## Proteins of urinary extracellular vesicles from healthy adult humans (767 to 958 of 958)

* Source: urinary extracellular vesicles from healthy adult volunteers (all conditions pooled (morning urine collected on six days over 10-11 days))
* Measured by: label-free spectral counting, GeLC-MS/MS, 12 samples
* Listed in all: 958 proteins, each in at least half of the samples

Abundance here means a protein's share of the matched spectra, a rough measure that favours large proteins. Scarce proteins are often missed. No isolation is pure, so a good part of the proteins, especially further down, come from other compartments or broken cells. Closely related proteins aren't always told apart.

{"Rank": 767, "Gene": "UBTD2", "Abundance (ppm)": 180, "Seen in": "12/12", "Annotated in": "cytoplasm"}
{"Rank": 768, "Gene": "ITGB8", "Abundance (ppm)": 180, "Seen in": "10/12", "Annotated in": "cell membrane"}
{"Rank": 769, "Gene": "SNX18", "Abundance (ppm)": 180, "Seen in": "8/12", "Annotated in": "endomembrane system and endosome membrane"}
{"Rank": 770, "Gene": "PFDN2", "Abundance (ppm)": 180, "Seen in": "8/12", "Annotated in": "nucleus and cytoplasm"}
{"Rank": 771, "Gene": "ANXA9", "Abundance (ppm)": 180, "Seen in": "10/12", "Annotated in": ""}
{"Rank": 772, "Gene": "NEBL", "Abundance (ppm)": 180, "Seen in": "11/12", "Annotated in": "cytoplasm"}
{"Rank": 773, "Gene": "VDAC2", "Abundance (ppm)": 180, "Seen in": "6/12", "Annotated in": "mitochondrion and membrane"}
{"Rank": 774, "Gene": "CD14", "Abundance (ppm)": 180, "Seen in": "6/12", "Annotated in": "cell membrane and secreted"}
{"Rank": 775, "Gene": "AK1", "Abundance (ppm)": 180, "Seen in": "10/12", "Annotated in": "cytoplasm"}
{"Rank": 776, "Gene": "DIP2B", "Abundance (ppm)": 170, "Seen in": "9/12", "Annotated in": "cell projection and dendrite"}
{"Rank": 777, "Gene": "PTPN23", "Abundance (ppm)": 170, "Seen in": "11/12", "Annotated in": "nucleus and cytoplasm"}
{"Rank": 778, "Gene": "FGA", "Abundance (ppm)": 170, "Seen in": "8/12", "Annotated in": "secreted"}
{"Rank": 779, "Gene": "UCHL1", "Abundance (ppm)": 170, "Seen in": "8/12", "Annotated in": "cytoplasm and endoplasmic reticulum"}
{"Rank": 780, "Gene": "FTCD", "Abundance (ppm)": 170, "Seen in": "7/12", "Annotated in": "cytoplasm and cytosol"}
{"Rank": 781, "Gene": "RNPEP", "Abundance (ppm)": 170, "Seen in": "9/12", "Annotated in": "secreted"}
{"Rank": 782, "Gene": "WWP2", "Abundance (ppm)": 170, "Seen in": "9/12", "Annotated in": "nucleus"}
{"Rank": 783, "Gene": "CTSA", "Abundance (ppm)": 170, "Seen in": "10/12", "Annotated in": "lysosome"}
{"Rank": 784, "Gene": "FAP", "Abundance (ppm)": 170, "Seen in": "10/12", "Annotated in": "cell surface and cell membrane"}
{"Rank": 785, "Gene": "MUC4", "Abundance (ppm)": 170, "Seen in": "7/12", "Annotated in": "cell membrane and secreted"}
{"Rank": 786, "Gene": "H0YF74", "Abundance (ppm)": 170, "Seen in": "10/12", "Annotated in": ""}
{"Rank": 787, "Gene": "NANS", "Abundance (ppm)": 170, "Seen in": "7/12", "Annotated in": ""}
{"Rank": 788, "Gene": "TMC5", "Abundance (ppm)": 170, "Seen in": "10/12", "Annotated in": "membrane"}
{"Rank": 789, "Gene": "NSFL1C", "Abundance (ppm)": 170, "Seen in": "7/12", "Annotated in": "nucleus and Golgi"}
{"Rank": 790, "Gene": "ALOX15B", "Abundance (ppm)": 170, "Seen in": "6/12", "Annotated in": "nucleus and cytoplasm"}
{"Rank": 791, "Gene": "ITGA1", "Abundance (ppm)": 160, "Seen in": "11/12", "Annotated in": "membrane"}
{"Rank": 792, "Gene": "PABPC1", "Abundance (ppm)": 160, "Seen in": "9/12", "Annotated in": "cytoplasm and stress granule"}
{"Rank": 793, "Gene": "VPS51", "Abundance (ppm)": 160, "Seen in": "9/12", "Annotated in": "Golgi and recycling endosome"}
{"Rank": 794, "Gene": "FTH1", "Abundance (ppm)": 160, "Seen in": "9/12", "Annotated in": "cytoplasm and lysosome"}
{"Rank": 795, "Gene": "USP14", "Abundance (ppm)": 160, "Seen in": "10/12", "Annotated in": "cytoplasm and cell membrane"}
{"Rank": 796, "Gene": "KIFAP3", "Abundance (ppm)": 160, "Seen in": "9/12", "Annotated in": ""}
{"Rank": 797, "Gene": "STX12", "Abundance (ppm)": 160, "Seen in": "9/12", "Annotated in": "endosome membrane and Golgi"}
{"Rank": 798, "Gene": "PCYOX1", "Abundance (ppm)": 160, "Seen in": "7/12", "Annotated in": "lysosome"}
{"Rank": 799, "Gene": "ZNFX1", "Abundance (ppm)": 160, "Seen in": "10/12", "Annotated in": "mitochondrion and cytoplasm"}
{"Rank": 800, "Gene": "PSMA5", "Abundance (ppm)": 160, "Seen in": "9/12", "Annotated in": "cytoplasm and nucleus"}
{"Rank": 801, "Gene": "HLA-E", "Abundance (ppm)": 150, "Seen in": "8/12", "Annotated in": "cell membrane and Golgi"}
{"Rank": 802, "Gene": "SLC23A1", "Abundance (ppm)": 150, "Seen in": "8/12", "Annotated in": "cell membrane"}
{"Rank": 803, "Gene": "XIRP2", "Abundance (ppm)": 150, "Seen in": "11/12", "Annotated in": "cell junction"}
{"Rank": 804, "Gene": "AQP7", "Abundance (ppm)": 150, "Seen in": "9/12", "Annotated in": "cell membrane and cytoplasmic vesicle membrane"}
{"Rank": 805, "Gene": "JUP", "Abundance (ppm)": 150, "Seen in": "9/12", "Annotated in": "cell junction and adherens junction"}
{"Rank": 806, "Gene": "HSPA12B", "Abundance (ppm)": 150, "Seen in": "8/12", "Annotated in": ""}
{"Rank": 807, "Gene": "GSK3B", "Abundance (ppm)": 150, "Seen in": "8/12", "Annotated in": "cytoplasm and nucleus"}
{"Rank": 808, "Gene": "ENPP3", "Abundance (ppm)": 150, "Seen in": "9/12", "Annotated in": "cell membrane and apical cell membrane"}
{"Rank": 809, "Gene": "CAPNS2", "Abundance (ppm)": 150, "Seen in": "10/12", "Annotated in": "cytoplasm and cell membrane"}
{"Rank": 810, "Gene": "TMEM192", "Abundance (ppm)": 150, "Seen in": "8/12", "Annotated in": "lysosome and late endosome"}
{"Rank": 811, "Gene": "MYO10", "Abundance (ppm)": 150, "Seen in": "8/12", "Annotated in": "cytoplasm and cytosol"}
{"Rank": 812, "Gene": "MGA", "Abundance (ppm)": 140, "Seen in": "11/12", "Annotated in": "nucleus"}
{"Rank": 813, "Gene": "FREM2", "Abundance (ppm)": 140, "Seen in": "10/12", "Annotated in": "cell membrane"}
{"Rank": 814, "Gene": "GRID1", "Abundance (ppm)": 140, "Seen in": "10/12", "Annotated in": "postsynaptic cell membrane"}
{"Rank": 815, "Gene": "SHC1", "Abundance (ppm)": 140, "Seen in": "8/12", "Annotated in": "cytoplasm and cell junction"}
{"Rank": 816, "Gene": "UNC13D", "Abundance (ppm)": 140, "Seen in": "7/12", "Annotated in": "cytoplasm and membrane"}
{"Rank": 817, "Gene": "LIN7C", "Abundance (ppm)": 140, "Seen in": "9/12", "Annotated in": "cell membrane and basolateral cell membrane"}
{"Rank": 818, "Gene": "CSPG4", "Abundance (ppm)": 140, "Seen in": "10/12", "Annotated in": "cell membrane and apical cell membrane"}
{"Rank": 819, "Gene": "KRT7", "Abundance (ppm)": 140, "Seen in": "8/12", "Annotated in": "cytoplasm"}
{"Rank": 820, "Gene": "RAB12", "Abundance (ppm)": 140, "Seen in": "11/12", "Annotated in": "recycling endosome membrane and lysosome"}
{"Rank": 821, "Gene": "CDC42BPB", "Abundance (ppm)": 140, "Seen in": "9/12", "Annotated in": "cytoplasm and cell membrane"}
{"Rank": 822, "Gene": "PPP1R7", "Abundance (ppm)": 140, "Seen in": "8/12", "Annotated in": "nucleus"}
{"Rank": 823, "Gene": "PTPN11", "Abundance (ppm)": 140, "Seen in": "9/12", "Annotated in": "cytoplasm and nucleus"}
{"Rank": 824, "Gene": "RAB22A", "Abundance (ppm)": 140, "Seen in": "9/12", "Annotated in": "endosome membrane and cell membrane"}
{"Rank": 825, "Gene": "WASHC5", "Abundance (ppm)": 130, "Seen in": "6/12", "Annotated in": "cytoplasm and cytosol"}
{"Rank": 826, "Gene": "VPS9D1", "Abundance (ppm)": 130, "Seen in": "7/12", "Annotated in": ""}
{"Rank": 827, "Gene": "CCT2", "Abundance (ppm)": 130, "Seen in": "7/12", "Annotated in": "cytoplasm"}
{"Rank": 828, "Gene": "MUPCDH", "Abundance (ppm)": 130, "Seen in": "8/12", "Annotated in": ""}
{"Rank": 829, "Gene": "TSPYL1", "Abundance (ppm)": 130, "Seen in": "7/12", "Annotated in": "nucleus and nucleolus"}
{"Rank": 830, "Gene": "ATR", "Abundance (ppm)": 130, "Seen in": "8/12", "Annotated in": "nucleus and chromosome"}
{"Rank": 831, "Gene": "IRX6", "Abundance (ppm)": 130, "Seen in": "8/12", "Annotated in": "nucleus"}
{"Rank": 832, "Gene": "ZNF786", "Abundance (ppm)": 130, "Seen in": "9/12", "Annotated in": "nucleus"}
{"Rank": 833, "Gene": "CAT", "Abundance (ppm)": 130, "Seen in": "11/12", "Annotated in": "peroxisome"}
{"Rank": 834, "Gene": "PKD1", "Abundance (ppm)": 130, "Seen in": "7/12", "Annotated in": "cell membrane and cell projection"}
{"Rank": 835, "Gene": "PSAP", "Abundance (ppm)": 130, "Seen in": "8/12", "Annotated in": "lysosome and secreted"}
{"Rank": 836, "Gene": "KRT18", "Abundance (ppm)": 130, "Seen in": "6/12", "Annotated in": "nucleus and cytoplasm"}
{"Rank": 837, "Gene": "ATP6AP2", "Abundance (ppm)": 130, "Seen in": "6/12", "Annotated in": "endoplasmic reticulum and lysosome"}
{"Rank": 838, "Gene": "PPP3CA", "Abundance (ppm)": 130, "Seen in": "8/12", "Annotated in": "cytoplasm and cell membrane"}
{"Rank": 839, "Gene": "NSD2", "Abundance (ppm)": 120, "Seen in": "9/12", "Annotated in": "nucleus and chromosome"}
{"Rank": 840, "Gene": "PSKH1", "Abundance (ppm)": 120, "Seen in": "7/12", "Annotated in": "Golgi and cytoplasm"}
{"Rank": 841, "Gene": "GOLGA7", "Abundance (ppm)": 120, "Seen in": "7/12", "Annotated in": "Golgi"}
{"Rank": 842, "Gene": "IMPA1", "Abundance (ppm)": 120, "Seen in": "7/12", "Annotated in": "cytoplasm"}
{"Rank": 843, "Gene": "GALM", "Abundance (ppm)": 120, "Seen in": "7/12", "Annotated in": "cytoplasm"}
{"Rank": 844, "Gene": "HMGCS1", "Abundance (ppm)": 120, "Seen in": "6/12", "Annotated in": "cytoplasm"}
{"Rank": 845, "Gene": "FBN2", "Abundance (ppm)": 120, "Seen in": "7/12", "Annotated in": "secreted and extracellular space"}
{"Rank": 846, "Gene": "NPC1", "Abundance (ppm)": 120, "Seen in": "8/12", "Annotated in": "late endosome membrane and lysosome"}
{"Rank": 847, "Gene": "PPP2R1A", "Abundance (ppm)": 120, "Seen in": "8/12", "Annotated in": "cytoplasm and nucleus"}
{"Rank": 848, "Gene": "FKBP4", "Abundance (ppm)": 120, "Seen in": "7/12", "Annotated in": "cytoplasm and cytosol"}
{"Rank": 849, "Gene": "CLCA1", "Abundance (ppm)": 120, "Seen in": "7/12", "Annotated in": "secreted and extracellular space"}
{"Rank": 850, "Gene": "SACS", "Abundance (ppm)": 120, "Seen in": "9/12", "Annotated in": "cytoplasm"}
{"Rank": 851, "Gene": "KNG1", "Abundance (ppm)": 120, "Seen in": "7/12", "Annotated in": "secreted and extracellular space"}
{"Rank": 852, "Gene": "DNAJB6", "Abundance (ppm)": 110, "Seen in": "6/12", "Annotated in": "cytoplasm and perinuclear region"}
{"Rank": 853, "Gene": "STUB1", "Abundance (ppm)": 110, "Seen in": "8/12", "Annotated in": "cytoplasm and nucleus"}
{"Rank": 854, "Gene": "REPS1", "Abundance (ppm)": 110, "Seen in": "7/12", "Annotated in": "membrane and clathrin-coated pit"}
{"Rank": 855, "Gene": "CRYL1", "Abundance (ppm)": 110, "Seen in": "7/12", "Annotated in": "cytoplasm"}
{"Rank": 856, "Gene": "TXNDC17", "Abundance (ppm)": 110, "Seen in": "7/12", "Annotated in": "cytoplasm"}
{"Rank": 857, "Gene": "NELFA", "Abundance (ppm)": 110, "Seen in": "6/12", "Annotated in": "nucleus"}
{"Rank": 858, "Gene": "BACE2", "Abundance (ppm)": 110, "Seen in": "8/12", "Annotated in": "cell membrane and Golgi"}
{"Rank": 859, "Gene": "HBB", "Abundance (ppm)": 110, "Seen in": "9/12", "Annotated in": ""}
{"Rank": 860, "Gene": "CCDC81", "Abundance (ppm)": 110, "Seen in": "9/12", "Annotated in": "cytoplasm and cytoskeleton"}
{"Rank": 861, "Gene": "CXCL12", "Abundance (ppm)": 110, "Seen in": "8/12", "Annotated in": "secreted"}
{"Rank": 862, "Gene": "CFAP46", "Abundance (ppm)": 110, "Seen in": "8/12", "Annotated in": "cytoplasm and cytoskeleton"}
{"Rank": 863, "Gene": "RAB35", "Abundance (ppm)": 100, "Seen in": "8/12", "Annotated in": "cell membrane and membrane"}
{"Rank": 864, "Gene": "ANKRD60", "Abundance (ppm)": 100, "Seen in": "8/12", "Annotated in": ""}
{"Rank": 865, "Gene": "SOD1", "Abundance (ppm)": 100, "Seen in": "7/12", "Annotated in": "cytoplasm and nucleus"}
{"Rank": 866, "Gene": "TP53I3", "Abundance (ppm)": 100, "Seen in": "6/12", "Annotated in": ""}
{"Rank": 867, "Gene": "ARMC9", "Abundance (ppm)": 100, "Seen in": "7/12", "Annotated in": "cytoplasm and cytoskeleton"}
{"Rank": 868, "Gene": "RHOQ", "Abundance (ppm)": 100, "Seen in": "7/12", "Annotated in": "cytoplasm and cell membrane"}
{"Rank": 869, "Gene": "DNAJB1", "Abundance (ppm)": 100, "Seen in": "9/12", "Annotated in": "cytoplasm and nucleus"}
{"Rank": 870, "Gene": "TM7SF3", "Abundance (ppm)": 100, "Seen in": "7/12", "Annotated in": "cell membrane"}
{"Rank": 871, "Gene": "LCN2", "Abundance (ppm)": 99, "Seen in": "6/12", "Annotated in": "secreted and cytoplasmic granule lumen"}
{"Rank": 872, "Gene": "GNG12", "Abundance (ppm)": 97, "Seen in": "6/12", "Annotated in": "cell membrane"}
{"Rank": 873, "Gene": "UBE2M", "Abundance (ppm)": 97, "Seen in": "6/12", "Annotated in": ""}
{"Rank": 874, "Gene": "WDR1", "Abundance (ppm)": 96, "Seen in": "8/12", "Annotated in": "cytoplasm and cytoskeleton"}
{"Rank": 875, "Gene": "MET", "Abundance (ppm)": 96, "Seen in": "8/12", "Annotated in": "membrane and secreted"}
{"Rank": 876, "Gene": "ATP8B1", "Abundance (ppm)": 95, "Seen in": "7/12", "Annotated in": "cell membrane and apical cell membrane"}
{"Rank": 877, "Gene": "TARS1", "Abundance (ppm)": 95, "Seen in": "6/12", "Annotated in": "cytoplasm"}
{"Rank": 878, "Gene": "QPRT", "Abundance (ppm)": 95, "Seen in": "6/12", "Annotated in": ""}
{"Rank": 879, "Gene": "GMPPA", "Abundance (ppm)": 95, "Seen in": "7/12", "Annotated in": "cytoplasm"}
{"Rank": 880, "Gene": "APCS", "Abundance (ppm)": 95, "Seen in": "6/12", "Annotated in": "secreted"}
{"Rank": 881, "Gene": "SYNE2", "Abundance (ppm)": 95, "Seen in": "8/12", "Annotated in": "nucleus and sarcoplasmic reticulum membrane"}
{"Rank": 882, "Gene": "TLN2", "Abundance (ppm)": 94, "Seen in": "7/12", "Annotated in": "cytoplasm and cell junction"}
{"Rank": 883, "Gene": "KRT19", "Abundance (ppm)": 94, "Seen in": "6/12", "Annotated in": ""}
{"Rank": 884, "Gene": "USP5", "Abundance (ppm)": 94, "Seen in": "7/12", "Annotated in": "cytoplasm and stress granule"}
{"Rank": 885, "Gene": "FGD5", "Abundance (ppm)": 93, "Seen in": "6/12", "Annotated in": "cytoplasm and cytoskeleton"}
{"Rank": 886, "Gene": "MSMB", "Abundance (ppm)": 93, "Seen in": "8/12", "Annotated in": "secreted"}
{"Rank": 887, "Gene": "DMXL1", "Abundance (ppm)": 93, "Seen in": "7/12", "Annotated in": ""}
{"Rank": 888, "Gene": "PARD3B", "Abundance (ppm)": 92, "Seen in": "8/12", "Annotated in": "endomembrane system and cell junction"}
{"Rank": 889, "Gene": "DNAH11", "Abundance (ppm)": 92, "Seen in": "8/12", "Annotated in": "cytoplasm and cytoskeleton"}
{"Rank": 890, "Gene": "CP", "Abundance (ppm)": 92, "Seen in": "6/12", "Annotated in": "secreted"}
{"Rank": 891, "Gene": "SH2D4A", "Abundance (ppm)": 91, "Seen in": "7/12", "Annotated in": "cytoplasm"}
{"Rank": 892, "Gene": "DST", "Abundance (ppm)": 90, "Seen in": "7/12", "Annotated in": "cytoplasm and cytoskeleton"}
{"Rank": 893, "Gene": "PIP5K1C", "Abundance (ppm)": 89, "Seen in": "7/12", "Annotated in": "cell membrane and endomembrane system"}
{"Rank": 894, "Gene": "PIK3CG", "Abundance (ppm)": 86, "Seen in": "9/12", "Annotated in": "cytoplasm and cell membrane"}
{"Rank": 895, "Gene": "GDPD3", "Abundance (ppm)": 85, "Seen in": "6/12", "Annotated in": "membrane and cytoplasm"}
{"Rank": 896, "Gene": "PACSIN1", "Abundance (ppm)": 84, "Seen in": "7/12", "Annotated in": "cytoplasm and cell projection"}
{"Rank": 897, "Gene": "RAB43", "Abundance (ppm)": 83, "Seen in": "8/12", "Annotated in": "cytoplasmic vesicle and phagosome"}
{"Rank": 898, "Gene": "HAAO", "Abundance (ppm)": 83, "Seen in": "9/12", "Annotated in": "cytoplasm and cytosol"}
{"Rank": 899, "Gene": "HGD", "Abundance (ppm)": 83, "Seen in": "6/12", "Annotated in": ""}
{"Rank": 900, "Gene": "TCHH", "Abundance (ppm)": 82, "Seen in": "8/12", "Annotated in": ""}
{"Rank": 901, "Gene": "GLG1", "Abundance (ppm)": 82, "Seen in": "8/12", "Annotated in": "Golgi and cytoplasm"}
{"Rank": 902, "Gene": "ARHGEF37", "Abundance (ppm)": 81, "Seen in": "7/12", "Annotated in": ""}
{"Rank": 903, "Gene": "KRT17", "Abundance (ppm)": 81, "Seen in": "6/12", "Annotated in": "cytoplasm"}
{"Rank": 904, "Gene": "EFEMP1", "Abundance (ppm)": 81, "Seen in": "7/12", "Annotated in": "secreted and extracellular space"}
{"Rank": 905, "Gene": "HECTD4", "Abundance (ppm)": 81, "Seen in": "8/12", "Annotated in": "membrane"}
{"Rank": 906, "Gene": "BCOR-RARA", "Abundance (ppm)": 81, "Seen in": "7/12", "Annotated in": ""}
{"Rank": 907, "Gene": "SASH1", "Abundance (ppm)": 80, "Seen in": "6/12", "Annotated in": "cytoplasm"}
{"Rank": 908, "Gene": "LRP1", "Abundance (ppm)": 73, "Seen in": "7/12", "Annotated in": "cell membrane and membrane"}
{"Rank": 909, "Gene": "MYO1E", "Abundance (ppm)": 72, "Seen in": "7/12", "Annotated in": "cytoplasm and cytoskeleton"}
{"Rank": 910, "Gene": "Q13537", "Abundance (ppm)": 72, "Seen in": "7/12", "Annotated in": ""}
{"Rank": 911, "Gene": "USP46", "Abundance (ppm)": 72, "Seen in": "8/12", "Annotated in": "cytoplasm"}
{"Rank": 912, "Gene": "SPPL2B", "Abundance (ppm)": 71, "Seen in": "8/12", "Annotated in": "cell membrane and Golgi"}
{"Rank": 913, "Gene": "DOT1L", "Abundance (ppm)": 71, "Seen in": "7/12", "Annotated in": "nucleus"}
{"Rank": 914, "Gene": "PSMC6", "Abundance (ppm)": 70, "Seen in": "6/12", "Annotated in": "cytoplasm and nucleus"}
{"Rank": 915, "Gene": "Q2TU64", "Abundance (ppm)": 70, "Seen in": "6/12", "Annotated in": ""}
{"Rank": 916, "Gene": "RHPN1", "Abundance (ppm)": 69, "Seen in": "7/12", "Annotated in": ""}
{"Rank": 917, "Gene": "SGSH", "Abundance (ppm)": 69, "Seen in": "6/12", "Annotated in": "lysosome"}
{"Rank": 918, "Gene": "Q9Y6B5", "Abundance (ppm)": 69, "Seen in": "6/12", "Annotated in": ""}
{"Rank": 919, "Gene": "COPB2", "Abundance (ppm)": 69, "Seen in": "7/12", "Annotated in": "cytoplasm and cytosol"}
{"Rank": 920, "Gene": "TSPAN1", "Abundance (ppm)": 68, "Seen in": "7/12", "Annotated in": "cell membrane and lysosome"}
{"Rank": 921, "Gene": "FHIT", "Abundance (ppm)": 68, "Seen in": "8/12", "Annotated in": "cytoplasm and mitochondrion"}
{"Rank": 922, "Gene": "SNX17", "Abundance (ppm)": 68, "Seen in": "6/12", "Annotated in": "cytoplasm and early endosome"}
{"Rank": 923, "Gene": "DOCK1", "Abundance (ppm)": 68, "Seen in": "7/12", "Annotated in": "cytoplasm and membrane"}
{"Rank": 924, "Gene": "MTOR", "Abundance (ppm)": 68, "Seen in": "6/12", "Annotated in": "lysosome and endoplasmic reticulum"}
{"Rank": 925, "Gene": "ATP8A1", "Abundance (ppm)": 67, "Seen in": "6/12", "Annotated in": "cytoplasmic vesicle and secretory vesicle"}
{"Rank": 926, "Gene": "PRKAR2A", "Abundance (ppm)": 61, "Seen in": "7/12", "Annotated in": "cytoplasm and cell membrane"}
{"Rank": 927, "Gene": "NUBP2", "Abundance (ppm)": 61, "Seen in": "7/12", "Annotated in": "nucleus and cytoplasm"}
{"Rank": 928, "Gene": "THBS1", "Abundance (ppm)": 60, "Seen in": "6/12", "Annotated in": "secreted and cell surface"}
{"Rank": 929, "Gene": "SERPINF2", "Abundance (ppm)": 60, "Seen in": "6/12", "Annotated in": "secreted"}
{"Rank": 930, "Gene": "VPS13C", "Abundance (ppm)": 60, "Seen in": "7/12", "Annotated in": "mitochondrion and lipid droplet"}
{"Rank": 931, "Gene": "LMX1B", "Abundance (ppm)": 59, "Seen in": "7/12", "Annotated in": "nucleus"}
{"Rank": 932, "Gene": "TREH", "Abundance (ppm)": 58, "Seen in": "6/12", "Annotated in": "cell membrane"}
{"Rank": 933, "Gene": "TMEM129", "Abundance (ppm)": 58, "Seen in": "6/12", "Annotated in": "endoplasmic reticulum"}
{"Rank": 934, "Gene": "SCAMP3", "Abundance (ppm)": 58, "Seen in": "6/12", "Annotated in": "membrane"}
{"Rank": 935, "Gene": "STXBP4", "Abundance (ppm)": 58, "Seen in": "6/12", "Annotated in": ""}
{"Rank": 936, "Gene": "FSIP2", "Abundance (ppm)": 58, "Seen in": "7/12", "Annotated in": ""}
{"Rank": 937, "Gene": "PAK1", "Abundance (ppm)": 58, "Seen in": "6/12", "Annotated in": "cytoplasm and cell junction"}
{"Rank": 938, "Gene": "CSNK1G2", "Abundance (ppm)": 58, "Seen in": "7/12", "Annotated in": "cytoplasm and cell cortex"}
{"Rank": 939, "Gene": "RAB25", "Abundance (ppm)": 57, "Seen in": "6/12", "Annotated in": "cell membrane and cytoplasmic vesicle"}
{"Rank": 940, "Gene": "HP", "Abundance (ppm)": 57, "Seen in": "6/12", "Annotated in": "secreted"}
{"Rank": 941, "Gene": "PSMA2", "Abundance (ppm)": 57, "Seen in": "6/12", "Annotated in": "cytoplasm and nucleus"}
{"Rank": 942, "Gene": "RSBN1", "Abundance (ppm)": 57, "Seen in": "6/12", "Annotated in": "nucleus"}
{"Rank": 943, "Gene": "LY75", "Abundance (ppm)": 56, "Seen in": "7/12", "Annotated in": "membrane"}
{"Rank": 944, "Gene": "GPR155", "Abundance (ppm)": 56, "Seen in": "6/12", "Annotated in": "lysosome"}
{"Rank": 945, "Gene": "CLCA4", "Abundance (ppm)": 56, "Seen in": "6/12", "Annotated in": "cell membrane and apical cell membrane"}
{"Rank": 946, "Gene": "DYRK2", "Abundance (ppm)": 56, "Seen in": "6/12", "Annotated in": "cytoplasm and nucleus"}
{"Rank": 947, "Gene": "ABCE1", "Abundance (ppm)": 50, "Seen in": "6/12", "Annotated in": "cytoplasm and mitochondrion"}
{"Rank": 948, "Gene": "HCFC1", "Abundance (ppm)": 49, "Seen in": "6/12", "Annotated in": "cytoplasm and nucleus"}
{"Rank": 949, "Gene": "CARD14", "Abundance (ppm)": 48, "Seen in": "6/12", "Annotated in": "cytoplasm"}
{"Rank": 950, "Gene": "VPS18", "Abundance (ppm)": 48, "Seen in": "6/12", "Annotated in": "late endosome membrane and lysosome"}
{"Rank": 951, "Gene": "S100A6", "Abundance (ppm)": 48, "Seen in": "6/12", "Annotated in": "nucleus and cytoplasm"}
{"Rank": 952, "Gene": "DPP6", "Abundance (ppm)": 47, "Seen in": "6/12", "Annotated in": "cell membrane"}
{"Rank": 953, "Gene": "ETFDH", "Abundance (ppm)": 46, "Seen in": "6/12", "Annotated in": "mitochondrion"}
{"Rank": 954, "Gene": "PTPRA", "Abundance (ppm)": 46, "Seen in": "6/12", "Annotated in": "cell membrane and cell junction"}
{"Rank": 955, "Gene": "MYH10", "Abundance (ppm)": 46, "Seen in": "6/12", "Annotated in": "cell projection and lamellipodium"}
{"Rank": 956, "Gene": "SORL1", "Abundance (ppm)": 46, "Seen in": "6/12", "Annotated in": "Golgi and endosome membrane"}
{"Rank": 957, "Gene": "FRMPD1", "Abundance (ppm)": 45, "Seen in": "6/12", "Annotated in": "cytoplasm and cytosol"}
{"Rank": 958, "Gene": "FPGT", "Abundance (ppm)": 45, "Seen in": "6/12", "Annotated in": "cytoplasm"}